FBP1 – Fructose-1,6-bisphosphatase 1, Homo sapiens (entries 1 to 220 of 441)

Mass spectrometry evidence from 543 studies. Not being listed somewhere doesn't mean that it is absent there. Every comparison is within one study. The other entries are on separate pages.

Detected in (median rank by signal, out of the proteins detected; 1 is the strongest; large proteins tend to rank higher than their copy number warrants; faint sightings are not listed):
mammary xenograft tumor (Homo sapiens with Mus musculus) | rank 9 of 8100 (1 study)
mature monocyte-derived dendritic cells (Homo sapiens with human herpesvirus 1) | rank 26 of 3800 (1 study)
monocyte-derived mature dendritic cells (Homo sapiens with Human alphaherpesvirus 1) | rank 28 of 3900 (1 study)
mature monocyte-derived dendritic cells | rank 29 of 3800 (1 study)
monocyte-derived mature dendritic cells | rank 32 of 3900 (1 study)
monocyte-derived mature dendritic cells (Homo sapiens with Human alphaherpesvirus 2) | rank 32 of 3900 (1 study)
primary hepatocytes | rank 45 of 4900 (3 studies, 31 to 98)
mature monocyte-derived dendritic cells (Homo sapiens with human herpesvirus 2) | rank 41 of 3800 (1 study)
kidney tubulointerstitium | rank 73 of 6800 (1 study)
spleen | rank 51 of 3200 (1 study)
small intestine epithelium | rank 28 of 890 (1 study)
kidney cortex | rank 64 of 4600 (2 studies, 61 to 68)
hepatocytes | rank 57 of 3500 (7 studies, 23 to 180)
liver | rank 70 of 4700 (21 studies, middle half 36 to 130)
jejunal enterocytes | rank 81 of 6200 (1 study)
jejunal mucosa | rank 110 of 6400 (1 study)
prostate cancer organoids | rank 140 of 7100 (1 study)
kidney | rank 94 of 2700 (10 studies, middle half 34 to 150)
ileal surface epithelium | rank 59 of 1100 (1 study)
monocyte-derived macrophages | rank 110 of 3300 (10 studies, middle half 42 to 250)
ABC-1 cells | rank 110 of 3300 (1 study)
intestinal epithelial cell monolayers | rank 160 of 5500 (1 study)
hepatocyte spheroids | rank 120 of 3200 (3 studies, 95 to 130)
ileum | rank 140 of 3500 (1 study)
monocyte-derived dendritic cells | rank 110 of 2100 (1 study)
circulating osteoprogenitor cells | rank 140 of 2900 (1 study)
bronchoalveolar lavage fluid | rank 110 of 1800 (5 studies, 35 to 1200)
macrophages | rank 160 of 3600 (2 studies, 33 to 290)
MCF7 cells | rank 180 of 4100 (38 studies, middle half 96 to 290)
epithelium overlying fibroblastic foci | rank 150 of 2500 (1 study)
tear fluid and conjunctival cells | rank 97 of 1100 (1 study)
BT-474 cells | rank 260 of 5800 (4 studies, 250 to 1300)
prostate tumor orthograft (Homo sapiens with Mus musculus) | rank 190 of 3100 (1 study)
microglia | rank 300 of 7200 (1 study)
blood | rank 120 of 950 (1 study)
intermediate monocytes | rank 260 of 4100 (1 study)
metastatic tumor | rank 190 of 2100 (1 study)
iPSC-derived macrophages | rank 280 of 4500 (4 studies, 43 to 2200)
tear fluid | rank 200 of 2100 (8 studies, middle half 150 to 250)
tubulointerstitium | rank 160 of 1300 (1 study)
metastatic pancreatic ductal adenocarcinoma tumor | rank 380 of 7000 (1 study)
duodenum | rank 160 of 1300 (2 studies, 120 to 220)
enteroids | rank 360 of 6300 (1 study)
terminal ileum | rank 180 of 1500 (1 study)
bile | rank 210 of 2000 (2 studies, 100 to 320)
ocular surface | rank 190 of 1600 (1 study)
HCC1937 cells | rank 300 of 4100 (1 study)
liver spheroids | rank 300 of 3700 (2 studies, 230 to 370)
seminal plasma | rank 140 of 780 (1 study)
MDA-MB-415 cells | rank 320 of 4000 (1 study)
sonicate fluid | rank 220 of 1900 (2 studies, 170 to 260)
nasal secretions | rank 210 of 1400 (1 study)
AsPC-1 cells | rank 350 of 4000 (3 studies, 220 to 450)
urinary bladder | rank 310 of 3100 (2 studies, 220 to 400)
intestine | rank 290 of 2400 (2 studies, 150 to 430)
lung adenocarcinoma | rank 430 of 4800 (2 studies, 250 to 620)
upper respiratory tract swabs (Homo sapiens with Severe acute respiratory syndrome coronavirus 2) | rank 220 of 1200 (1 study)
monocytes (Homo sapiens with Zika virus) | rank 350 of 2800 (1 study)
mammary epithelial and breast cancer cell lines | rank 440 of 4300 (1 study)
sputum | rank 250 of 1400 (4 studies, 180 to 600)
MFM223 and MDA-MB-231 cells | rank 570 of 6900 (1 study)
exocrine pancreas | rank 520 of 5800 (2 studies, 400 to 650)
pleura | rank 510 of 5500 (1 study)
lung tumor | rank 480 of 4700 (5 studies, 280 to 2000)
patient-derived tumoroids | rank 580 of 6600 (1 study)
carotid artery | rank 250 of 1300 (2 studies, 210 to 300)
lung alveoli | rank 300 of 1700 (1 study)
prostate | rank 370 of 2500 (4 studies, 320 to 1300)
jejunal enteroids | rank 610 of 6700 (1 study)
pancreas | rank 440 of 3600 (6 studies, 250 to 1500)
glomerulus | rank 320 of 1800 (5 studies, 140 to 550)
pancreatic tumor | rank 540 of 5100 (4 studies, 360 to 590)
monocytes | rank 430 of 2900 (4 studies, 370 to 480)
MCF7 and T47D cells | rank 710 of 7400 (1 study)
kidney tubules | rank 600 of 5000 (1 study)
nasal mucosa | rank 420 of 2400 (2 studies, 340 to 500)
NCI-H1975 cells | rank 480 of 3000 (1 study)
semen | rank 230 of 720 (1 study)
kidney perfusate | rank 150 of 310 (1 study)
colon goblet cells | rank 710 of 6800 (1 study)
intestinal organoid monolayers (Homo sapiens with microbial community) | rank 720 of 6300 (1 study)
pancreatic stroma | rank 400 of 2000 (1 study)
lymph node | rank 420 of 2000 (1 study)
MCF7-TR cells | rank 330 of 1300 (1 study)
honeycomb cyst airway | rank 560 of 3500 (1 study)
glomeruli | rank 380 of 1600 (3 studies, 110 to 1000)
thrombus | rank 460 of 2300 (1 study)
skin-derived mast cells | rank 610 of 4100 (1 study)
NB4 cells | rank 600 of 3800 (1 study)
alveoli | rank 360 of 1400 (1 study)
VCaP cells | rank 790 of 6300 (2 studies, 620 to 960)
colon organoids | rank 590 of 3300 (3 studies, 260 to 1100)
vagina (microbial community with Homo sapiens) | rank 240 of 520 (1 study)
intervertebral disc (Homo sapiens with Mycobacterium tuberculosis) | rank 390 of 1400 (1 study)
lung | rank 580 of 3100 (11 studies, middle half 270 to 730)
exocrine pancreas parenchyma | rank 530 of 2500 (1 study)
olfactory mucosa | rank 620 of 3300 (1 study)
transplanted colon organoids | rank 740 of 4700 (1 study)
breast tumor | rank 630 of 3200 (7 studies, 340 to 1700)
T47D cells | rank 780 of 4800 (7 studies, 280 to 1600)
pancreatic tumor epithelium | rank 650 of 3200 (1 study)
adipose tissue mast cells | rank 670 of 3000 (1 study)
chorionic villi | rank 480 of 1500 (1 study)
urine | rank 410 of 1100 (11 studies, middle half 310 to 450)
small airway | rank 640 of 2600 (1 study)
HL-60 cells | rank 690 of 2900 (2 studies)
hair shaft | rank 270 of 440 (1 study)
colon mucosa | rank 780 of 3700 (4 studies, 700 to 1000)
bronchoalveolar lavage fluid (Homo sapiens with Severe acute respiratory syndrome coronavirus 2) | rank 350 of 720 (1 study)
sweat | rank 400 of 920 (2 studies, 400 to 410)
adrenal gland | rank 1100 of 6300 (3 studies, 860 to 4800)
colorectal tumor | rank 850 of 4000 (5 studies, 620 to 2600)
OCI-Ly1 cells | rank 1200 of 7900 (1 study)
pancreatic islets | rank 940 of 4700 (3 studies, 440 to 1700)
peripheral blood mononuclear cells | rank 1100 of 5900 (5 studies, 810 to 1700)
surgical drain fluid | rank 580 of 1700 (1 study)
bone marrow plasma cells | rank 990 of 4900 (2 studies, 680 to 1300)
lymph node perfusate | rank 540 of 1500 (1 study)
sperm | rank 900 of 4000 (7 studies, 480 to 2500)
naive T cells | rank 1100 of 5400 (1 study)
thyroid gland | rank 910 of 4000 (3 studies, 480 to 1400)
endometrium | rank 930 of 4000 (1 study)
uterine fluid | rank 730 of 2400 (1 study)
colon | rank 980 of 4400 (7 studies, 760 to 1600)
skin mast cells | rank 810 of 2900 (1 study)
AML blasts | rank 1200 of 5800 (2 studies, 710 to 1600)
lung airway cells | rank 600 of 1500 (1 study)
carotid atherosclerotic plaque | rank 870 of 3000 (2 studies, 790 to 950)
fibroblastic foci | rank 710 of 2000 (2 studies, 630 to 790)
colorectal adenoma | rank 1200 of 5200 (2 studies, 840 to 1500)
blood neutrophils | rank 1000 of 3900 (8 studies, middle half 820 to 1500)
pancreatic tumor stroma | rank 700 of 1900 (1 study)
OCI-AML3 cells | rank 1100 of 4300 (3 studies, 850 to 2400)
QH cells | rank 990 of 3500 (1 study)
melanoma | rank 1300 of 6100 (2 studies, 1200 to 1400)
HPAC cells | rank 1100 of 4100 (2 studies, 880 to 1300)
thyroid | rank 750 of 1900 (3 studies, 280 to 980)
HPAF-II cells | rank 1100 of 3800 (2 studies, 650 to 1500)
Capan-2 cells | rank 1200 of 4900 (1 study)
CD34+ hematopoietic stem/progenitor cells | rank 1500 of 7000 (1 study)
pancreatic neuroendocrine neoplasm | rank 1500 of 7000 (1 study)
CaOV3 cells | rank 1300 of 5000 (1 study)
conventional CD4+ T cells | rank 1000 of 3000 (1 study)
white blood cells | rank 850 of 2100 (2 studies, 260 to 1400)
bile duct | rank 1300 of 4600 (1 study)
mature scar | rank 700 of 1400 (1 study)
colorectal cancer organoids | rank 1500 of 6200 (3 studies, 1200 to 3600)
esophagus | rank 1300 of 4600 (4 studies, 800 to 2000)
tumor-associated macrophages | rank 1400 of 4700 (2 studies, 100 to 2600)
HT-29 cells | rank 1700 of 6800 (5 studies, 400 to 2300)
visceral adipose tissue | rank 970 of 2300 (3 studies, 600 to 1400)
nasal epithelium ALI culture (Homo sapiens with Severe acute respiratory syndrome coronavirus 2) | rank 1400 of 4300 (1 study)
nasal epithelium ALI culture | rank 1400 of 4300 (1 study)
OE33 cells | rank 1300 of 3700 (1 study)
vertebra | rank 1600 of 5700 (1 study)
gastric tumor tissue | rank 830 of 1500 (1 study)
rectal cancer | rank 1400 of 4000 (1 study)
CD3+ T cells | rank 1200 of 3100 (1 study)
Hs 766T cells | rank 1100 of 2400 (2 studies, 1000 to 1200)
mobilized peripheral blood CD34+ cells | rank 2100 of 8300 (1 study)
alveolar type 2 epithelial cells | rank 1200 of 2600 (1 study)
pelvis | rank 1700 of 5400 (1 study)
trophectoderm-like cells | rank 2100 of 8600 (1 study)
low-density neutrophils | rank 1300 of 3100 (1 study)
MV4-11 cells | rank 1900 of 6700 (5 studies, 850 to 3400)
induced hepatocytes | rank 1800 of 5900 (1 study)
HaCaT cells | rank 1200 of 2500 (7 studies, 400 to 2300)
hCMEC/D3 cells | rank 1300 of 3200 (1 study)
skin | rank 1400 of 3400 (7 studies, 460 to 1900)
EGI-1 cells | rank 1800 of 5800 (1 study)
memory T cells | rank 1800 of 5500 (1 study)
AML cells | rank 1900 of 6300 (2 studies, 410 to 3400)
tumor interstitial fluid | rank 1100 of 2200 (1 study)
air-liquid interface bronchial epithelial cultures (Homo sapiens with Rhinovirus C) | rank 1000 of 1900 (1 study)
THP-1 macrophages | rank 1700 of 4800 (8 studies, middle half 1100 to 1800)
intervertebral disc | rank 900 of 1400 (1 study)
drain fluid | rank 840 of 1200 (1 study)
CD4+CCR6+ T cells | rank 1800 of 5000 (1 study)
melanoma tumor | rank 1300 of 2700 (1 study)
head and neck squamous cell carcinoma tumor | rank 2500 of 9200 (1 study)
PC-3 cells | rank 2100 of 6900 (5 studies, 1800 to 4900)
Ishikawa cells | rank 1900 of 5400 (2 studies, 1300 to 2500)
pancreatic duct-like organoids | rank 1700 of 4200 (1 study)
neutrophils | rank 1500 of 3100 (4 studies, 600 to 1500)
breast | rank 1400 of 2600 (5 studies, 480 to 1500)
adrenal medulla | rank 1300 of 2400 (1 study)
gastric cancer cell lines | rank 2300 of 7500 (1 study)
choroid plexus organoids | rank 2100 of 6300 (1 study)
MCF10A cells | rank 1900 of 5000 (2 studies, 740 to 3000)
granulosa cells | rank 1700 of 4000 (4 studies, 1500 to 1800)
white matter | rank 1300 of 2500 (2 studies, 810 to 1900)
pancreatic cancer cell lines | rank 1600 of 3500 (1 study)
subcutaneous adipose tissue | rank 1900 of 4800 (2 studies, 1500 to 2300)
olfactory bulb | rank 1600 of 3300 (1 study)
ovarian tumor | rank 2400 of 7300 (3 studies, 1100 to 2500)
THP-1 macrophages (Homo sapiens with Vaccinia virus) | rank 2400 of 7200 (1 study)
aortic valve | rank 1700 of 3800 (1 study)
myocardium | rank 2200 of 6000 (1 study)
NCI-H660 cells | rank 2800 of 9500 (1 study)
OCI-AML2 cells | rank 2100 of 5200 (2 studies, 2000 to 2200)
synovial membrane | rank 2400 of 7000 (1 study)
tumor | rank 2300 of 6200 (1 study)
CD8+ T cells | rank 1400 of 2400 (2 studies, 1400 to 1500)
gingival crevicular fluid (Homo sapiens with microbial community) | rank 1500 of 2500 (1 study)
regulatory T cells | rank 1700 of 3100 (1 study)
PL45 cells | rank 1500 of 2500 (1 study)
medulla oblongata | rank 1600 of 2900 (1 study)
RS4;11 cells | rank 2300 of 5800 (1 study)
THP-1 cells | rank 2200 of 5500 (8 studies, middle half 1300 to 2700)
peripheral blood leukemia cells | rank 2300 of 5600 (3 studies, 1500 to 3100)
acute myeloid leukemia cells | rank 2000 of 4300 (1 study)
KM12SM cells | rank 2500 of 6700 (1 study)
MDA-MB-231 cells | rank 2400 of 6200 (12 studies, middle half 1900 to 3600)
Mono-Mac-6 cells | rank 2400 of 6000 (1 study)
NCI-H292 cells | rank 1400 of 2000 (1 study)
CD4+ T cells | rank 1600 of 2700 (1 study)
Burkitt lymphoma tumor | rank 2200 of 4900 (1 study)
esophageal epithelium | rank 1600 of 2500 (1 study)
HPNE cells | rank 2300 of 4900 (1 study)
skull | rank 2100 of 4200 (2 studies, 1900 to 2300)